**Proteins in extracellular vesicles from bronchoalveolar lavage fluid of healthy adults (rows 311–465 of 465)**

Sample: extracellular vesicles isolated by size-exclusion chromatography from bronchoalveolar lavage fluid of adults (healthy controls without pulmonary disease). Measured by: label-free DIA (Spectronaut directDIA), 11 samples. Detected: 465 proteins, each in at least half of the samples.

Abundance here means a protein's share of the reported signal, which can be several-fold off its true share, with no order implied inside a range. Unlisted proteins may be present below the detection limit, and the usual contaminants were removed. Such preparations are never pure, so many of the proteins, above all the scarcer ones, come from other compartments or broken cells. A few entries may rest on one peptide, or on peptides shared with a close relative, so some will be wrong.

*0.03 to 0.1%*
Gene	Accession	Protein name
ACE	P12821	Angiotensin-converting enzyme
ACSL4	O60488	Long-chain-fatty-acid--CoA ligase 4
ACTR2	P61160	Actin-related protein 2
ADH1B	P00325	All-trans-retinol dehydrogenase [NAD(+)] ADH1B
AHNAK	Q09666	Neuroblast differentiation-associated protein AHNAK
ALDH9A1	P49189	4-trimethylaminobutyraldehyde dehydrogenase
APOA2	P02652	Apolipoprotein A-II
APOA4	P06727	Apolipoprotein A-IV
ARHGAP18	Q8N392	Rho GTPase-activating protein 18
ARHGDIB	P52566	Rho GDP-dissociation inhibitor 2
ARL3	P36405	ADP-ribosylation factor-like protein 3
ARPC1B	O15143	Actin-related protein 2/3 complex subunit 1B
ASS1	P00966	Argininosuccinate synthase
ATP1A1	P05023	Sodium/potassium-transporting ATPase subunit alpha-1
ATP5F1A	P25705	ATP synthase F(1) complex subunit alpha, mitochondrial
BASP1	P80723	Brain acid soluble protein 1
CAB39	Q9Y376	Calcium-binding protein 39
CAPZA1	P52907	F-actin-capping protein subunit alpha-1
CBR1	P16152	Carbonyl reductase [NADPH] 1
CFB	P00751	Complement factor B
CHMP1A	Q9HD42	Charged multivesicular body protein 1a
CHMP2A	O43633	Charged multivesicular body protein 2a
CKB	P12277	Creatine kinase B-type
CLIC4	Q9Y696	Chloride intracellular channel protein 4
CPM	P14384	Carboxypeptidase M
CPS1	P31327	Carbamoyl-phosphate synthase [ammonia], mitochondrial
CYFIP1	Q7L576	Cytoplasmic FMR1-interacting protein 1
DSP	P15924	Desmoplakin
DUOX1	Q9NRD9	Dual oxidase 1
EIF5A	P63241	Eukaryotic translation initiation factor 5A-1
FGB	P02675	Fibrinogen beta chain
FLOT1	O75955	Flotillin-1
FRK	P42685	Tyrosine-protein kinase FRK
GC	P02774	Vitamin D-binding protein
GGT1	P19440	Glutathione hydrolase 1 proenzyme
GPI	P06744	Glucose-6-phosphate isomerase
GSDMA	Q96QA5	Gasdermin-A
GSTO1	P78417	Glutathione S-transferase omega-1
H2AC20/H2AC18	Q16777	Histone H2A type 2-C
H2BC11/H2BC17/H2BC3/…	P06899	Histone H2B type 1-J
H3C15	Q71DI3	Histone H3.2
H4C1	P62805	Histone H4
IGHV3-30/IGHV3-30-5	P01768	Immunoglobulin heavy variable 3-30
IGHV4-61/IGHV4-39/IGHV4-59/…	A0A0C4DH41	Immunoglobulin heavy variable 4-61
IGKV4-1	P06312	Immunoglobulin kappa variable 4-1
IGLV1-47	P01700	Immunoglobulin lambda variable 1-47
IGLV2-11/IGLV2-8	P01706	Immunoglobulin lambda variable 2-11
JUP	P14923	Junction plakoglobin
LGALS9B/LGALS9C	Q3B8N2	Galectin-9B
LTF	P02788	Lactotransferrin
MARCKS	P29966	Myristoylated alanine-rich C-kinase substrate
MDH1	P40925	Malate dehydrogenase, cytoplasmic
MUC5B	Q9HC84	Mucin-5B
MVB12A	Q96EY5	Multivesicular body subunit 12A
MVB12B	Q9H7P6	Multivesicular body subunit 12B
NAPA	P54920	Alpha-soluble NSF attachment protein
NCKAP1	Q9Y2A7	Nck-associated protein 1
NPEPPS	P55786	Puromycin-sensitive aminopeptidase
NTM	Q9P121	Neurotrimin
PFN1	P07737	Profilin-1
PGD	P52209	6-phosphogluconate dehydrogenase, decarboxylating
PLSCR1	O15162	Phospholipid scramblase 1
PPP1CB	P62140	Serine/threonine-protein phosphatase PP1-beta catalytic subunit
PRKCD	Q05655	Protein kinase C delta type
PRRT1B	A0A1B0GWB2	Proline rich transmembrane protein 1B
PTPN13	Q12923	Tyrosine-protein phosphatase non-receptor type 13
PTPRJ	Q12913	Receptor-type tyrosine-protein phosphatase eta
RAB13	P51153	Ras-related protein Rab-13
RAB14	P61106	Ras-related protein Rab-14
RAB25	P57735	Ras-related protein Rab-25
RAB2A	P61019	Ras-related protein Rab-2A
RAB5A	P20339	Ras-related protein Rab-5A
RAB5B	P61020	Ras-related protein Rab-5B
RAN	P62826	GTP-binding nuclear protein Ran
RAP1B	P61224	Ras-related protein Rap-1b
RNH1	P13489	Ribonuclease inhibitor
RNPEP	Q9H4A4	Aminopeptidase B
RP2	O75695	Protein XRP2
RRAS2	P62070	Ras-related protein R-Ras2
S100A14	Q9HCY8	Protein S100-A14
S100A9	P06702	Protein S100-A9
S100P	P25815	Protein S100-P
SERPINA3	P01011	Alpha-1-antichymotrypsin
SERPINB1	P30740	Leukocyte elastase inhibitor
SERPING1	P05155	Plasma protease C1 inhibitor
SFN	P31947	14-3-3 protein sigma
SLK	Q9H2G2	STE20-like serine/threonine-protein kinase
SOD1	P00441	Superoxide dismutase [Cu-Zn]
STX2	P32856	Syntaxin-2
STX3	Q13277	Syntaxin-3
SYTL2	Q9HCH5	Synaptotagmin-like protein 2
TAGLN2	P37802	Transgelin-2
TMEM67	Q5HYA8	Meckelin
TSPAN8	P19075	Tetraspanin-8
UBE2V1	Q13404	Ubiquitin-conjugating enzyme E2 variant 1
VAMP3	Q15836	Vesicle-associated membrane protein 3
VCP	P55072	Transitional endoplasmic reticulum ATPase
VPS28	Q9UK41	Vacuolar protein sorting-associated protein 28 homolog
VPS4A	Q9UN37	Vacuolar protein sorting-associated protein 4A
YWHAG	P61981	14-3-3 protein gamma
YWHAH	Q04917	14-3-3 protein eta
YWHAQ	P27348	14-3-3 protein theta

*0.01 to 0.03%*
Gene	Accession	Protein name
ACTN1	P12814	Alpha-actinin-1
AMY1A	P04745	
APCS	P02743	Serum amyloid P-component
ATP12A	P54707	Potassium-transporting ATPase alpha chain 2
BLMH	Q13867	Bleomycin hydrolase
C4B	P0C0L5	Complement C4-B
CAPN5	O15484	Calpain-5
CD2AP	Q9Y5K6	CD2-associated protein
CD5L	O43866	CD5 antigen-like
CLIC5	Q9NZA1	Chloride intracellular channel protein 5
CLTC	Q00610	Clathrin heavy chain 1
CPNE1	Q99829	Copine-1
CRTAC1	Q9NQ79	Cartilage acidic protein 1
ERICH5	Q6P6B1	Glutamate-rich protein 5
FASN	P49327	Fatty acid synthase
FCGBP	Q9Y6R7	IgGFc-binding protein
FTH1	P02794	Ferritin heavy chain
G6PD	P11413	Glucose-6-phosphate 1-dehydrogenase
GNB4	Q9HAV0	Guanine nucleotide-binding protein subunit beta-4
HLA-DMB	P28068	HLA class II histocompatibility antigen, DM beta chain
IGHV5-51	A0A0C4DH38	Immunoglobulin heavy variable 5-51
IGHV6-1	A0A0B4J1U7	Immunoglobulin heavy variable 6-1
IGLV3-10	A0A075B6K4	Immunoglobulin lambda variable 3-10
ITIH2	P19823	Inter-alpha-trypsin inhibitor heavy chain H2
LAP3	P28838	Cytosol aminopeptidase
LDHB	P07195	L-lactate dehydrogenase B chain
MEAK7	Q6P9B6	MTOR-associated protein MEAK7
MISP	Q8IVT2	Mitotic interactor and substrate of PLK1
MUC5AC	P98088	Mucin-5AC
MYH9	P35579	Myosin-9
MYOF	Q9NZM1	Myoferlin
NEDD4L	Q96PU5	E3 ubiquitin-protein ligase NEDD4-like
PACSIN3	Q9UKS6	Protein kinase C and casein kinase substrate in neurons protein 3
PGLS	O95336	6-phosphogluconolactonase
PGM1	P36871	Phosphoglucomutase-1
PRNP	P04156	Major prion protein
PYGL	P06737	Glycogen phosphorylase, liver form
RUVBL2	Q9Y230	RuvB-like 2
S100A16	Q96FQ6	Protein S100-A16
SFTPC	P11686	Surfactant protein C
SH3BP4	Q9P0V3	SH3 domain-binding protein 4
SLC23A1	Q9UHI7	Solute carrier family 23 member 1
TALDO1	P37837	Transaldolase
TC2N	Q8N9U0	Tandem C2 domains nuclear protein
TMPRSS2	O15393	Transmembrane protease serine 2
TPT1	P13693	Translationally-controlled tumor protein
TSPAN19	P0C672	Tetraspanin-19
TXNRD1	Q16881	Thioredoxin reductase 1, cytoplasmic
UBA1	P22314	Ubiquitin-like modifier-activating enzyme 1
UBTD1	Q9HAC8	Ubiquitin domain-containing protein 1
UGP2	Q16851	UTP--glucose-1-phosphate uridylyltransferase

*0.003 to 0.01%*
Gene	Protein id	Name
FGA	P02671	Fibrinogen alpha chain
PPIB	P23284	Peptidyl-prolyl cis-trans isomerase B